## Arabidopsis thaliana STA1 Protein STABILIZED1 [Q9ZT71]

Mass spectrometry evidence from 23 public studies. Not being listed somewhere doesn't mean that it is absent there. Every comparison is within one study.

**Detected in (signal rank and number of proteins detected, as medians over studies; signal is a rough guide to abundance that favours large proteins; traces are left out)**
- root [rank 2500 of 6600 (5 studies, 1600 to 3300)]
- seed [rank 3100 of 7800 (1 study)]
- seedling [rank 2600 of 5200 (6 studies, 1100 to 3100)]
- mature pollen [rank 2300 of 3700 (1 study)]
- cell suspension culture [rank 2700 of 4800 (1 study)]
- whole plant [rank 3000 of 4600 (3 studies, 2300 to 3100)]

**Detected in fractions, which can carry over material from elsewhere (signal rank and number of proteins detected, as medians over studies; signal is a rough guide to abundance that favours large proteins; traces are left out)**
- leaf nuclei, nuclear extract [rank 460 of 1600 (1 study)]
- inflorescence, nuclei-enriched extract [rank 950 of 3200 (1 study)]

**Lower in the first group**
- seeds of Arabidopsis thaliana accession Cvi-0 | imbibed (48 h) vs after-ripened seeds, monosomal fraction | 1.8× (n=3)
- Arabidopsis thaliana Col-0 plants | nitrogen starvation vs control with nitrogen | 3.2× (n=4)
- Arabidopsis thaliana plants | nitrogen starvation vs control with nitrogen, in atg5 knockout | 3.6× (n=4)
- Arabidopsis thaliana plants | nitrogen starvation vs control with nitrogen, in atg7 knockout | 4.1× (n=4)

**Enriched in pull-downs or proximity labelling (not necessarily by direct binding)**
- anti-GFP pull-downs from nuclei-enriched extracts of leaves of transgenic Arabidopsis thaliana plants | TRB1-GFP pull-down vs EDS1-GFP background control | 3× (n=3)
- anti-GFP pull-downs from nuclei-enriched extracts of leaves of transgenic Arabidopsis thaliana plants | TRB3-GFP pull-down vs EDS1-GFP background control | 3× (n=3)
- streptavidin pull-downs from biotin-treated Arabidopsis thaliana seedlings expressing TurboID fusions | ACINUS ΔRSB-TurboID pull-down vs YFP-TurboID control | 2.4× (n=3)
- shoots of 3-week-old Arabidopsis thaliana seedlings | 5PCP-InsP5 bead pull-down vs control beads | quantified only in InsP7 analog beads (n=2)